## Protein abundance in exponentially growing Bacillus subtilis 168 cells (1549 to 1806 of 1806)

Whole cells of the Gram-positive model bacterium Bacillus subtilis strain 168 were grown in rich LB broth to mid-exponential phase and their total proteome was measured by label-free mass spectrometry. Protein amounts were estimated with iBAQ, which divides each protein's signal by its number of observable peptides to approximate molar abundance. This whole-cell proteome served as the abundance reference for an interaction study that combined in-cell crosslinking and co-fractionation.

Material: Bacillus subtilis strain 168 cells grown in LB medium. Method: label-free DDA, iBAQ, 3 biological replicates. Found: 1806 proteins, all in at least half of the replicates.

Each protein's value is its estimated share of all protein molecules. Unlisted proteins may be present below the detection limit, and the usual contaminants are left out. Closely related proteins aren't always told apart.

  6-phospho-beta-glucosidase GmuD (gmuD); 3.7 ppm
  Flagellar basal-body rod protein FlgC (flgC); 3.6 ppm
  Transcriptional regulator AzlB (azlB); 3.6 ppm
  Uracil-DNA glycosylase (ung); 3.6 ppm
  Putative membrane protease YugP (yugP); 3.6 ppm
  Homoserine O-acetyltransferase (metAA); 3.6 ppm
  Sensor histidine kinase MalK (malK); 3.6 ppm
  dTTP/UTP pyrophosphatase (maf); 3.6 ppm
  Putative transport protein YueF (yueF); 3.5 ppm
  Sulfur carrier protein FdhD (fdhD); 3.5 ppm
  Acetoin utilization protein AcuA (acuA); 3.5 ppm
  Acetoin utilization protein AcuB (acuB); 3.5 ppm
  4-deoxy-L-threo-5-hexosulose-uronate ketol-isomerase (kduI); 3.5 ppm
  Putative thiamine pyrophosphate-containing protein YdaP (ydaP); 3.5 ppm
  High-affinity zinc uptake system protein ZnuA (znuA); 3.5 ppm
  Uncharacterized protein YdfG (ydfG); 3.5 ppm
  Alanine--anticapsin ligase (bacD); 3.5 ppm
  Glutamate synthase [NADPH] large chain (gltA); 3.4 ppm
  5-oxoprolinase subunit C (pxpC); 3.4 ppm
  Uncharacterized protein YvyG (yvyG); 3.4 ppm
  Probable HTH-type transcriptional repressor ExuR (exuR); 3.4 ppm
  RNA polymerase sigma-D factor (sigD); 3.3 ppm
  Protein YwqH (ywqH); 3.3 ppm
  Uncharacterized ABC transporter ATP-binding protein YhcG (yhcG); 3.3 ppm
  Potassium transporter KimA (kimA); 3.2 ppm
  Toxin YqcG (yqcG); 3.2 ppm
  N-acetylmuramic acid 6-phosphate etherase (murQ); 3.2 ppm
  Phosphoserine phosphatase RsbP (rsbP); 3.2 ppm
  PTS system fructose-specific EIIB component (levE); 3.1 ppm
  Phosphoribosylformylglycinamidine synthase subunit PurQ (purQ); 3.1 ppm
  Uncharacterized protein YxcE (yxcE); 3.1 ppm
  Low molecular weight protein-tyrosine-phosphatase YfkJ (yfkJ); 3.1 ppm
  Central glycolytic genes regulator (cggR); 3 ppm
  2-hydroxy-3-keto-5-methylthiopentenyl-1-phosphate phosphatase (mtnX); 3 ppm
  Uncharacterized MFS-type transporter YcnB (ycnB); 3 ppm
  Penicillin V acylase (yxeI); 3 ppm
  Probable acyl-CoA dehydrogenase (fadE); 3 ppm
  Exodeoxyribonuclease 7 large subunit (xseA); 3 ppm
  Putative zinc metalloprotease YwhC (ywhC); 3 ppm
  NAD-dependent protein deacetylase (cobB); 2.9 ppm
  Putative methyl-accepting chemotaxis protein YoaH (yoaH); 2.9 ppm
  Probable nitronate monooxygenase (yrpB); 2.9 ppm
  Putative 2-succinyl-6-hydroxy-2,4-cyclohexadiene-1-carboxylate synthase (menH); 2.9 ppm
  Cytochrome c oxidase subunit 2 (ctaC); 2.9 ppm
  Nuclease SbcCD subunit D (sbcD); 2.9 ppm
  UPF0750 membrane protein YxkD (yxkD); 2.8 ppm
  Uncharacterized N-acetyltransferase YfmK (yfmK); 2.8 ppm
  Heat-inducible transcription repressor HrcA (hrcA); 2.8 ppm
  3'-5' exonuclease DinG (dinG); 2.8 ppm
  Uncharacterized protein YflH (yflH); 2.8 ppm
  Transcriptional regulatory protein LiaR (liaR); 2.8 ppm
  Uncharacterized membrane protein YlbC (ylbC); 2.7 ppm
  Exodeoxyribonuclease YycJ (yycJ); 2.7 ppm
  Uncharacterized protein YdaN (ydaN); 2.7 ppm
  Epoxyqueuosine reductase (queG); 2.7 ppm
  HTH-type transcriptional repressor GlcR (glcR); 2.7 ppm
  Putative sigma L-dependent transcriptional regulator YplP (yplP); 2.7 ppm
  Uncharacterized acetyltransferase YvcN (yvcN); 2.7 ppm
  Uncharacterized protein YwkD (ywkD); 2.6 ppm
  Penicillin-binding protein 4* (pbpE); 2.6 ppm
  Uncharacterized protein YtoI (ytoI); 2.6 ppm
  N-acetyl-alpha-D-glucosaminyl L-malate deacetylase 1 (bshB1); 2.6 ppm
  Phosphoribosylaminoimidazole-succinocarboxamide synthase (purC); 2.6 ppm
  Putative amidohydrolase YhaA (yhaA); 2.6 ppm
  HTH-type transcriptional regulator TreR (treR); 2.6 ppm
  ESX secretion system protein YukB (yukB); 2.6 ppm
  tRNA dimethylallyltransferase (miaA); 2.5 ppm
  Arsenate reductase (arsC); 2.5 ppm
  RsbT co-antagonist protein RsbRC (rsbRC); 2.5 ppm
  Uncharacterized protein YtlQ (ytlQ); 2.5 ppm
  PtsGHI operon antiterminator (glcT); 2.5 ppm
  1-(5-phosphoribosyl)-5-[(5-phosphoribosylamino)methylideneamino] imidazole-4-carboxamide isomerase (hisA); 2.5 ppm
  Transcription antiterminator LicT (licT); 2.5 ppm
  Uncharacterized ABC transporter permease YvrN (yvrN); 2.5 ppm
  Uncharacterized protein YkgA (ykgA); 2.4 ppm
  Homocysteine S-methyltransferase YbgG (ybgG); 2.4 ppm
  Phosphatidylglycerol lysyltransferase (mprF); 2.4 ppm
  tRNA(Ile)-lysidine synthase (tilS); 2.4 ppm
  UPF0699 transmembrane protein YdbT (ydbT); 2.4 ppm
  Threonine--tRNA ligase 2 (thrZ); 2.4 ppm
  UPF0749 protein YlxX (ylxX); 2.4 ppm
  SPbeta prophage-derived uncharacterized protein YokK (yokK); 2.4 ppm
  Sensor histidine kinase YxdK (yxdK); 2.4 ppm
  Uncharacterized HTH-type transcriptional regulator YceK (yceK); 2.4 ppm
  Uncharacterized protein YuxK (yuxK); 2.4 ppm
  Branched-chain-amino-acid transaminase 1 (ilvE); 2.4 ppm
  Cytochrome c biogenesis protein ResB (resB); 2.4 ppm
  2,3-diketo-5-methylthiopentyl-1-phosphate enolase (mtnW); 2.3 ppm
  Xylose repressor (xylR); 2.3 ppm
  Phage-like element PBSX protein XkdK (xkdK); 2.3 ppm
  Sporulation kinase C (kinC); 2.3 ppm
  Thiamine-monophosphate kinase (thiL); 2.3 ppm
  Uncharacterized EAL-domain containing protein YkuI (ykuI); 2.3 ppm
  Uncharacterized protein YwfO (ywfO); 2.3 ppm
  DNA polymerase III subunit delta (holA); 2.3 ppm
  Uncharacterized protein YetN (yetN); 2.3 ppm
  Uncharacterized HTH-type transcriptional regulator YdgJ (ydgJ); 2.3 ppm
  DNA polymerase III subunit alpha (dnaE); 2.2 ppm
  Spermidine/spermine N(1)-acetyltransferase (paiA); 2.2 ppm
  tRNA nuclease WapA (wapA); 2.2 ppm
  Uncharacterized HTH-type transcriptional regulator YydK (yydK); 2.2 ppm
  Aminoglycoside 6-adenylyltransferase (aadK); 2.2 ppm
  Uncharacterized HTH-type transcriptional regulator YmfC (ymfC); 2.2 ppm
  Uncharacterized protein YobT (yobT); 2.2 ppm
  Sorbitol dehydrogenase (gutB); 2.2 ppm
  RsbT co-antagonist protein RsbRD (rsbRD); 2.2 ppm
  DNA repair protein RecN (recN); 2.2 ppm
  Formamidopyrimidine-DNA glycosylase (mutM); 2.2 ppm
  Sensor histidine kinase CssS (cssS); 2.2 ppm
  Putative sigma L-dependent transcriptional regulator YqiR (yqiR); 2.1 ppm
  DNA replication and repair protein RecF (recF); 2.1 ppm
  Epimerase family protein YfhF (yfhF); 2.1 ppm
  Uncharacterized protein YfhO (yfhO); 2.1 ppm
  Transcriptional regulator MraZ (mraZ); 2 ppm
  Orotate phosphoribosyltransferase (pyrE); 2 ppm
  Putative polysaccharide deacetylase YheN (yheN); 2 ppm
  Regulatory protein RapC (rapC); 2 ppm
  Maltodextrin-binding protein MdxE (mdxE); 2 ppm
  Uncharacterized protein YceG (yceG); 2 ppm
  Uncharacterized HTH-type transcriptional regulator YdeP (ydeP); 2 ppm
  Putative DNA-3-methyladenine glycosylase YfjP (yfjP); 2 ppm
  Uncharacterized protein YlqH (ylqH); 2 ppm
  GMP reductase (guaC); 1.9 ppm
  2,3-dihydro-2,3-dihydroxybenzoate dehydrogenase (dhbA); 1.9 ppm
  UPF0759 protein YunF (yunF); 1.9 ppm
  Putative [ribosomal protein bS18]-alanine N-acetyltransferase (rimI); 1.9 ppm
  Ribose operon repressor (rbsR); 1.9 ppm
  Transcriptional regulator MtlR (mtlR); 1.9 ppm
  TPR repeat-containing protein YvcD (yvcD); 1.9 ppm
  Regulatory protein RapG (rapG); 1.9 ppm
  HTH-type transcriptional regulator NsrR (nsrR); 1.9 ppm
  Transcriptional activator protein med (med); 1.9 ppm
  Imidazoleglycerol-phosphate dehydratase (hisB); 1.9 ppm
  Stress response protein YsnF (ysnF); 1.9 ppm
  Farnesyl diphosphate phosphatase YisP (yisP); 1.8 ppm
  Sensory transduction protein LytT (lytT); 1.8 ppm
  Adenine DNA glycosylase (mutY); 1.8 ppm
  Carboxylesterase YbfK (ybfK); 1.8 ppm
  Uncharacterized protein YqiK (yqiK); 1.8 ppm
  Uncharacterized oxidoreductase YxbG (yxbG); 1.8 ppm
  Bifunctional cytochrome P450/NADPH--P450 reductase 2 (cypB); 1.8 ppm
  o-succinylbenzoate synthase (menC); 1.8 ppm
  Putative transport protein YubA (yubA); 1.7 ppm
  Protein SapB (sapB); 1.7 ppm
  Sensor histidine kinase YvcQ (yvcQ); 1.7 ppm
  Sensor histidine kinase YvrG (yvrG); 1.7 ppm
  Menaquinol:cytochrome c reductase cytochrome b subunit (qcrB); 1.7 ppm
  Probable transcriptional regulatory protein YrbC (yrbC); 1.7 ppm
  Flagellar hook-basal body complex protein FlhO (flhO); 1.7 ppm
  UDP-glucose 6-dehydrogenase YwqF (ywqF); 1.6 ppm
  Putative serine/threonine-protein kinase YrzF (yrzF); 1.6 ppm
  UPF0421 protein YgaE (ygaE); 1.6 ppm
  3-ketoacyl-CoA thiolase (fadA); 1.6 ppm
  Uncharacterized protein YvgK (yvgK); 1.6 ppm
  Segregation and condensation protein A (scpA); 1.6 ppm
  Aryl-phospho-beta-D-glucosidase BglC (bglC); 1.5 ppm
  Minor teichoic acid biosynthesis protein GgaA (ggaA); 1.5 ppm
  Putative acyl-CoA dehydrogenase YdbM (ydbM); 1.5 ppm
  DNA mismatch repair protein MutL (mutL); 1.5 ppm
  UPF0750 membrane protein YitT (yitT); 1.5 ppm
  Probable cardiolipin synthase YwiE (ywiE); 1.5 ppm
  Putative acyl--CoA ligase YdaB (ydaB); 1.5 ppm
  Transcriptional regulatory protein YxdJ (yxdJ); 1.4 ppm
  Uncharacterized protein YcgL (ycgL); 1.4 ppm
  HTH-type transcriptional regulator KdgR (kdgR); 1.4 ppm
  Transcriptional regulator CtsR (ctsR); 1.4 ppm
  SPbeta prophage-derived uncharacterized protein YopH (yopH); 1.4 ppm
  Amino-acid permease RocE (rocE); 1.4 ppm
  Anti-sigma-I factor RsgI (rsgI); 1.4 ppm
  Uncharacterized ATP-dependent helicase YprA (yprA); 1.4 ppm
  Uncharacterized HTH-type transcriptional regulator YhcF (yhcF); 1.4 ppm
  Citrate/malate-proton symporter (cimH); 1.3 ppm
  Uncharacterized protein YeaA (yeaA); 1.3 ppm
  Uncharacterized protein YeaD (yeaD); 1.3 ppm
  ECF RNA polymerase sigma factor SigX (sigX); 1.3 ppm
  L-cystine uptake protein TcyP (tcyP); 1.3 ppm
  Uncharacterized protein YhcC (yhcC); 1.3 ppm
  DNA primase (dnaG); 1.3 ppm
  UPF0703 protein YcgQ (ycgQ); 1.3 ppm
  Putative toxin YopC (yopC); 1.3 ppm
  Uncharacterized protein YyaP (yyaP); 1.3 ppm
  Uncharacterized metallophosphoesterase YhaO (yhaO); 1.2 ppm
  Uncharacterized MscS family protein YfkC (yfkC); 1.2 ppm
  ATP phosphoribosyltransferase (hisG); 1.2 ppm
  Uncharacterized protein YhaN (yhaN); 1.2 ppm
  Glycine betaine/carnitine/choline transport ATP-binding protein OpuCA (opuCA); 1.2 ppm
  Phosphatase YwpJ (ywpJ); 1.2 ppm
  Uncharacterized methyltransferase YrrT (yrrT); 1.1 ppm
  Uncharacterized protein YyaL (yyaL); 1.1 ppm
  Uncharacterized transcriptional regulatory protein YcbL (ycbL); 1.1 ppm
  CCA-adding enzyme (cca); 1.1 ppm
  Probable C4-dicarboxylate response regulator DctR (dctR); 1.1 ppm
  Transcriptional activator RocR (rocR); 1 ppm
  Uronate isomerase (uxaC); 1 ppm
  Na(+)/H(+) antiporter subunit A (mrpA); 1 ppm
  Nuclease SbcCD subunit C (sbcC); 1 ppm
  Uncharacterized protein YojO (yojO); 0.99 ppm
  Probable quorum-quenching lactonase YtnP (ytnP); 0.99 ppm
  Aldose 1-epimerase (galM); 0.97 ppm
  Putative membrane metalloprotease YxkI (yxkI); 0.96 ppm
  Catabolic NAD-specific glutamate dehydrogenase RocG (rocG); 0.95 ppm
  Beta-ketoacyl-[acyl-carrier-protein] synthase III 2 (fabHB); 0.94 ppm
  Uncharacterized membrane protein YcsG (ycsG); 0.93 ppm
  NADH dehydrogenase-like protein YumB (yumB); 0.93 ppm
  Catalase X (katX); 0.92 ppm
  Glycerophosphodiester phosphodiesterase (glpQ); 0.91 ppm
  ATP-dependent helicase/nuclease subunit A (addA); 0.89 ppm
  D-gamma-glutamyl-meso-diaminopimelic acid endopeptidase CwlS (cwlS); 0.89 ppm
  Uncharacterized transporter YycB (yycB); 0.88 ppm
  Probable amino-acid import ATP-binding protein YxeO (yxeO); 0.88 ppm
  UvrABC system protein C (uvrC); 0.87 ppm
  Plipastatin synthase subunit D (ppsD); 0.86 ppm
  Probable D-serine dehydratase (dsdA); 0.86 ppm
  Phosphoribosylamine--glycine ligase (purD); 0.85 ppm
  Sensor histidine kinase ComP (comP); 0.83 ppm
  General stress protein 30 (yxaB); 0.83 ppm
  N5-carboxyaminoimidazole ribonucleotide synthase (purK); 0.83 ppm
  Ribosome protection protein VmlR (vmlR); 0.81 ppm
  Uncharacterized protein YjgD (yjgD); 0.81 ppm
  PTS system maltose-specific EIICB component (malP); 0.79 ppm
  Uncharacterized oxidoreductase CzcO (czcO); 0.79 ppm
  Sporulation kinase D (kinD); 0.78 ppm
  Uncharacterized HTH-type transcriptional regulator YerO (yerO); 0.77 ppm
  Transcriptional regulatory protein YdfI (ydfI); 0.76 ppm
  Tryptophan synthase beta chain (trpB); 0.74 ppm
  Homoserine kinase (thrB); 0.73 ppm
  Putative uncharacterized protein YdcP (ydcP); 0.69 ppm
  Exodeoxyribonuclease (exoA); 0.69 ppm
  2,3-dihydroxybenzoate-AMP ligase (dhbE); 0.68 ppm
  Cystathionine beta-lyase MetC (metC); 0.67 ppm
  Tyrosine recombinase XerD (xerD); 0.66 ppm
  Putative pyruvyl transferase EpsI (epsI); 0.64 ppm
  Uroporphyrinogen-III C-methyltransferase (nasF); 0.64 ppm
  Isopentenyl-diphosphate delta-isomerase (fni); 0.63 ppm
  Putative ABC transporter ATP-binding protein YjkB (yjkB); 0.62 ppm
  Putative ATP-dependent helicase/translocase YwqA (ywqA); 0.62 ppm
  Putative lipoprotein YvcA (yvcA); 0.58 ppm
  Phage-like element PBSX protein XkdM (xkdM/yqbM); 0.56 ppm
  Putative N-acetylmuramoyl-L-alanine amidase YrvJ (yrvJ); 0.56 ppm
  Sodium, potassium, lithium and rubidium/H(+) antiporter (nhaK); 0.56 ppm
  Uncharacterized peptidase YuxL (yuxL); 0.54 ppm
  Pectate lyase (pel); 0.53 ppm
  Phosphoribosylformylglycinamidine synthase subunit PurL (purL); 0.52 ppm
  Uncharacterized N-acetyltransferase YitH (yitH); 0.48 ppm
  Replicative helicase loading/DNA remodeling protein DnaB (dnaB); 0.4 ppm
  Uncharacterized HTH-type transcriptional regulator YwcC (ywcC); 0.4 ppm
  Phenolic acid decarboxylase (bsdC); 0.37 ppm
  Uncharacterized protein YebA (yebA); 0.37 ppm
  SPbeta prophage-derived sublancin-168-processing and transport ATP-binding protein SunT (sunT); 0.37 ppm
  ATP-dependent RecD2 DNA helicase (recD2); 0.31 ppm
  1-pyrroline-5-carboxylate dehydrogenase 2 (putC); 0.3 ppm
  Methyl-accepting chemotaxis protein TlpA (tlpA); 0.27 ppm
  Probable oxidoreductase YyaE (yyaE); 0.24 ppm
  Major cardiolipin synthase ClsA (clsA); 0.23 ppm
  Probable oxidoreductase YoaE (yoaE); 0.22 ppm
  ATP-dependent helicase/deoxyribonuclease subunit B (addB); 0.18 ppm
  ATP-dependent DNA helicase RecQ (recQ); 0.18 ppm
  Penicillin-binding protein 1F (pbpF); 0.15 ppm